Title: psaA Photosystem I P700 chlorophyll a apoprotein A1 in Zea mays

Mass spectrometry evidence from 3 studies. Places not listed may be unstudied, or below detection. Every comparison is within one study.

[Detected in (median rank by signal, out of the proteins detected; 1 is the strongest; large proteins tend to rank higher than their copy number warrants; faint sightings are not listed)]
  leaf — no. 140 of 1400 (2 studies, 24 to 250)

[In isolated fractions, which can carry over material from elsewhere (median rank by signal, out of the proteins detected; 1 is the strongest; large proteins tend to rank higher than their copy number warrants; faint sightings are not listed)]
  leaf, depleted of abundant proteins — no. 520 of 2100 (1 study)

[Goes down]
  PEG osmotic stress vs control in tolerant line, in leaves of popcorn maize seedlings of the osmotic-tolerant inbred line 1824-2: 4.8-fold (n=3)
  PEG osmotic stress vs control in sensitive line, in leaves of popcorn maize seedlings of the osmotic-sensitive inbred line 1877-3: 14-fold (n=3)